**Vibrio parahaemolyticus tig, Trigger factor**

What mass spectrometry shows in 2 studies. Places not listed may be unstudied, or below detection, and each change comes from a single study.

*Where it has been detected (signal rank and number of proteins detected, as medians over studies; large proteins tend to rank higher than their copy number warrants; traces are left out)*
  biofilm | rank 8 of 1600 (1 study)
  cultured cells | rank 16 of 2200 (1 study)

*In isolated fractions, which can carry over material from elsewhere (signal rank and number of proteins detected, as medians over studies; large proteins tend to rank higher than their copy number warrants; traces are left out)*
  cultured cells, culture medium | rank 74 of 790 (1 study)